## Zinc finger transcription factor Trps1 (Trps1), Mus musculus

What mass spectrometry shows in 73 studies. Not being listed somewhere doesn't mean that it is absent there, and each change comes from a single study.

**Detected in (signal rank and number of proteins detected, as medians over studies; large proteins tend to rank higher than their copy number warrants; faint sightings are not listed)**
- embryo head — rank 1600 of 7400 (1 study)
- late 2-cell embryo — rank 1700 of 5200 (2 studies, 1500 to 1900)
- posterior presomitic mesoderm — rank 2100 of 7400 (1 study)
- MII oocytes — rank 1800 of 5200 (2 studies, 1600 to 1900)
- late 1-cell embryo — rank 1800 of 5200 (2 studies, 1500 to 2000)
- B16-F10 cells — rank 2100 of 7400 (1 study)
- fibroblasts — rank 2400 of 7900 (1 study)
- spinal cord stem cell cultures — rank 2000 of 4900 (1 study)
- anterior presomitic mesoderm — rank 2500 of 7500 (1 study)
- ML-1 cells — rank 2500 of 7000 (1 study)
- spinal cord neural stem cells — rank 2400 of 5400 (1 study)
- ovary — rank 2900 of 7900 (1 study)
- astrocytes — rank 2700 of 6200 (1 study)
- embryonic fibroblasts — rank 2800 of 6800 (7 studies, 1700 to 3500)
- somites — rank 3000 of 7500 (1 study)
- NIH-3T3 cells — rank 2700 of 5300 (2 studies, 2500 to 2800)
- Neuro-2a cells — rank 3200 of 7200 (2 studies, 2900 to 3500)
- natural killer cells — rank 2600 of 4600 (1 study)
- nucleus pulposus — rank 2600 of 4300 (1 study)
- Y1 cells — rank 2400 of 3400 (1 study)
- immortalized bone marrow-derived macrophages — rank 2800 of 4400 (1 study)
- IMG microglial cells — rank 3700 of 7700 (2 studies, 2900 to 4600)
- bone marrow inflammatory monocytes — rank 3500 of 6700 (1 study)
- liver — rank 3600 of 7100 (3 studies, 2700 to 7300)
- pancreatic islets — rank 4100 of 8500 (2 studies, 3600 to 4600)
- E0771 cells — rank 3500 of 6000 (1 study)
- CD8+ T cells — rank 4100 of 7200 (2 studies, 3900 to 4400)
- kidney — rank 4700 of 9000 (2 studies, 3200 to 6200)
- bone marrow-derived macrophages — rank 4200 of 7000 (2 studies, 4200 to 4300)
- tenocytes — rank 4000 of 6200 (1 study)
- paw skin — rank 4300 of 6900 (2 studies, 4300 to 4400)
- blood progenitor cells — rank 4800 of 8300 (1 study)
- forebrain — rank 4800 of 7600 (1 study)
- kidney tubules — rank 4500 of 6600 (1 study)
- spinal cord macrophages — rank 5400 of 8400 (1 study)

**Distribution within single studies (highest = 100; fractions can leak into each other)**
- MII oocytes 100, late 2-cell embryo 96, late 1-cell embryo 85, 4-cell embryo 59, down to morula 16
- fractions of neural stem cells: nucleus 100, whole 23, cytosol 14
- posterior presomitic mesoderm 100, anterior presomitic mesoderm 66, somites 44

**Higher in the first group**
- cytoplasmic fraction of bone marrow cells from INR leukemic mice co-cultured with bone marrow endothelial cells; Compound 27 Elovl1 inhibitor (5 days) vs vehicle: 1.8× (n=3)
- primary CD4+ T cells from mice transduced with an empty vector; CD3/CD28 activation for 24 h vs non-stimulated, empty vector: 2.7× (n=4)
- primary CD4+ T cells from mice transduced with an empty vector; CD3/CD28 activation for 48 h vs non-stimulated, empty vector: 2.4× (n=4)
- CD8+ T cells from wild-type mice; CD3/CD28 stimulation for 48 h vs not stimulated, Foxk1 knockout: quantified only in KO 48 h (n=4)
- decellularized extracellular matrix of colon from mice; DSS colitis day 10 vs healthy: 1.8× (n=5)
- quiescent primary lung fibroblasts from mice, grown to confluence in culture; 32 °C vs 37 °C, both in 350 mOsm/l medium: 1.4× (n=2)
- macrophages differentiated in culture from mouse Hoxb8 progenitors with M-CSF; poly(I:C) (10 µg/ml, 24 h) vs untrained: 1.9× (n=4)
- oocytes isolated from mouse ovaries; postnatal day 5 vs day 2: 2.3× (n=6)
- right ventricle of mice; Pkp2 conditional knockout vs control: 1.6× (n=5)
- in vitro polarised CD4+ T cells from spleen and lymph nodes of mice; pathogenic Th2 (TSLP + anti-GITR) vs classical Th2 polarisation, in HDAC1 knockout cells: 1.6× (n=4)

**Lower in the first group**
- mouse oocytes and preimplantation embryos; 8-cell embryo vs 4-cell embryo: 2.6× (n=3)
- membrane fraction of bone marrow cells from INR leukemic mice co-cultured with bone marrow endothelial cells; Compound 27 Elovl1 inhibitor (7 days) vs vehicle: 2.1× (n=3)
- mouse embryonic fibroblasts and early iPSC colonies during reprogramming with Yamanaka factors; CYLD-deficient vs wild-type, day 3 of reprogramming: 2.6× (n=3)
- mouse embryonic fibroblasts and early iPSC colonies during reprogramming with Yamanaka factors; CYLD-deficient vs wild-type, day 4 of reprogramming: 1.8× (n=3)
- cultured early preimplantation embryos of mice; cycloheximide (12 h) vs untreated (12 h): 2.3× (n=2)
- mouse EPP2 pancreatic cancer cells with doxycycline-induced Cas9; 50 nM rapamycin (40 h) vs DMSO in Ctu1 knockout cells: 1.5× (n=5)
- mouse kidney medullary (KM) cells; ethanol vs untreated, in wild-type cells: quantified only in WT untreated (n=3)
- cultured primary mouse mast cells; IL-4 and IL-33 vs untreated: 2× (n=4)
- oocyte-like cells (mini-oocytes) induced in culture from mouse embryonic stem cells vs fully grown oocytes collected from ovaries of mice; 4F mini-oocytes (day 21) vs in vivo fully grown oocytes: 2.5× (n=3)
- oocyte-like cells (mini-oocytes) induced in culture from mouse embryonic stem cells vs fully grown oocytes collected from ovaries of mice; 8F mini-oocytes (day 21) vs in vivo fully grown oocytes: 4.1× (n=3)
- small intestinal crypts of male mice; 26-month-old vs young: 3× (n=4)

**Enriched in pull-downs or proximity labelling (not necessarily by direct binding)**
- BCR-ABL1 transformed mouse pre-B leukemia cells expressing Ikzf1 and Ikzf3 (non-targeting control CRISPR), anti-beta-catenin pull-downs vs BCR-ABL1 transformed mouse pre-B leukemia cells expressing Ikzf1 and Ikzf3 (non-targeting control CRISPR), anti-IgG control pull-downs; anti-beta-catenin pull-down vs IgG control pull-down, in wild-type cells: quantified only in WT beta-catenin IP (n=3)
- BCR-ABL1 transformed mouse pre-B leukemia cells with Ikzf1 and Ikzf3 dual CRISPR knockout, anti-beta-catenin pull-downs vs BCR-ABL1 transformed mouse pre-B leukemia cells with Ikzf1 and Ikzf3 dual CRISPR knockout, anti-IgG control pull-downs; anti-beta-catenin pull-down vs IgG control pull-down, in Ikzf1/Ikzf3 knockout cells: quantified only in KO beta-catenin IP (n=3)
- immunoprecipitates from BCR-ABL1-transformed mouse pre-B leukemia cells with inducible beta-catenin stabilization; anti-beta-catenin pull-down vs control IgG: quantified only in beta-catenin IP (n=3)
- streptavidin pull-downs of nuclear lysates from mouse embryonic stem cells expressing BASU-tagged constructs; TAF3 reader-BASU pull-down vs nuclear BASU alone: quantified only in TAF3 reader (n=4)
- streptavidin pull-downs from mouse embryonic stem cells stably expressing BirA* fusion proteins; BirA*-LSD1 pull-down vs BirA*-NLS, before retinoic acid: 7.3× (n=4)
- streptavidin pull-downs from mouse embryonic stem cells stably expressing BirA* fusion proteins; BirA*-LSD1 pull-down vs BirA*-NLS, retinoic acid for 24 h: 12× (n=4)
- streptavidin pull-downs from mouse embryonic stem cells stably expressing BirA* fusion proteins; BirA*-LSD1 pull-down vs BirA*-NLS, retinoic acid for 66 h: 20× (n=4)
- nucleic acid affinity pull-downs from lysates of mouse RAW 264.7 macrophages; double-stranded ISD vs single-stranded ISD DNA: 9.6× (n=4)

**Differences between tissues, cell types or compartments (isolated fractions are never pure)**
- Mus musculus nuclear extract; kidney vs liver, ZT7: 2.8× lower (n=3)
- Mus musculus nuclear extract; kidney vs liver, ZT10: 4.1× lower (n=3)
- Mus musculus nuclear extract; lung vs liver, ZT7: 14× lower (n=3)
- Mus musculus nuclear extract; lung vs liver, ZT10: 13× lower (n=3)
- mouse neural stem cells; nucleus vs whole cell input: 4.3× higher (n=4)
- mouse neural stem cells; nucleus vs cytosol: 5.9× higher (n=4)

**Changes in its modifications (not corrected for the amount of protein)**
- S1041 phosphorylation (Q925H1): mouse 3T3-L1 adipocytes differentiated in culture; dexamethasone vs untreated, both unstimulated: 1.6× lower (n=4)
- S1062 phosphorylation (Q925H1): 3T3-L1 adipocytes differentiated in culture from fibroblasts; insulin stimulation vs no insulin, both untreated: 2.3× lower (n=4)
- S1062 phosphorylation (Q925H1): mouse 3T3-L1 adipocytes differentiated in culture; LY2090314 (100 nM, 20 min) vs DMSO: 2.3× lower (n=4)
- S1062 phosphorylation (Q925H1): ULK1/ULK2 double knockout mouse embryonic fibroblasts; HBSS starvation (1 h) vs fed DMEM, in ULK1-re-expressing cells: 1.9× higher (n=5)
- S1066 phosphorylation (Q925H1): mouse 3T3-L1 adipocytes differentiated in culture; dexamethasone vs untreated, both insulin-stimulated: 2.3× lower (n=4)
- S1066 phosphorylation (Q925H1): mouse 3T3-L1 adipocytes differentiated in culture; dexamethasone vs untreated, both unstimulated: 2.4× lower (n=4)
- S1081 phosphorylation (Q925H1): mouse 3T3-L1 adipocytes differentiated in culture; dexamethasone vs untreated, both insulin-stimulated: 2.2× lower (n=4)
- S1081 phosphorylation (Q925H1): mouse 3T3-L1 adipocytes differentiated in culture; dexamethasone vs untreated, both unstimulated: 2.3× lower (n=4)
- S1081 phosphorylation (Q925H1): ULK1/ULK2 double knockout mouse embryonic fibroblasts; HBSS starvation (1 h) vs fed DMEM, in ULK1-re-expressing cells: 1.7× higher (n=5)
- S1085 phosphorylation (Q925H1): mouse 3T3-L1 adipocytes differentiated in culture; dexamethasone vs untreated, both insulin-stimulated: 2.1× lower (n=4)
- S1085 phosphorylation (Q925H1): mouse 3T3-L1 adipocytes differentiated in culture; dexamethasone vs untreated, both unstimulated: 2× lower (n=4)
- S127 phosphorylation (Q925H1): mouse 3T3-L1 adipocytes differentiated in culture; dexamethasone vs untreated, both insulin-stimulated: 2.2× lower (n=4)
- S127 phosphorylation (Q925H1): mouse 3T3-L1 adipocytes differentiated in culture; dexamethasone vs untreated, both unstimulated: 1.9× lower (n=4)
- S178 phosphorylation (Q925H1): mouse embryonic stem cells (E14TG2a) differentiated towards epiblast-like cells; 72 h of epiblast-like cell induction vs untreated: quantified only in 0 min (n=4)
- S216 phosphorylation (Q925H1): 3T3-L1 adipocytes differentiated in culture from fibroblasts; BCNU and auranofin (2 h) vs untreated, both without insulin: 2.6× higher (n=4)
- S216 phosphorylation (Q925H1): 3T3-L1 adipocytes differentiated in culture from fibroblasts; BCNU and auranofin (2 h) vs untreated, both stimulated with insulin: 3.1× higher (n=4)
- S216 phosphorylation (Q925H1): mouse 3T3-L1 adipocytes differentiated in culture; dexamethasone vs untreated, both insulin-stimulated: 2.2× lower (n=4)
- S216 phosphorylation (Q925H1): mouse 3T3-L1 adipocytes differentiated in culture; dexamethasone vs untreated, both unstimulated: 1.8× lower (n=4)
- S216 phosphorylation (Q925H1): Erk1-knockout, Erk2-null mouse embryonic stem cells expressing analogue-sensitive Erk2 Q103A and inducible cRAF-ErT2; 4OHT induction of cRAF-ErT2 (2 h) vs non-induced, both with DMSO: 2.3× higher (n=3)
- S216 phosphorylation (Q925H1): hippocampus of adult male C57BL/6N mice; pilocarpine-induced status epilepticus vs mock treatment, both 4 h after, diazepam given to both: 1.3× higher (n=4)
- S489 phosphorylation (Q925H1): ULK1/ULK2 double knockout mouse embryonic fibroblasts; human ULK1 re-expression vs vector control, both starved in HBSS: 6.7× higher (n=5)
- Y1080 phosphorylation (Q925H1): mouse 3T3-L1 adipocytes differentiated in culture; chronic insulin vs untreated, both insulin-stimulated: 4.1× higher (n=4)
- Y1080 phosphorylation (Q925H1): mouse 3T3-L1 adipocytes differentiated in culture; antimycin A vs untreated, both insulin-stimulated: 5.8× higher (n=4)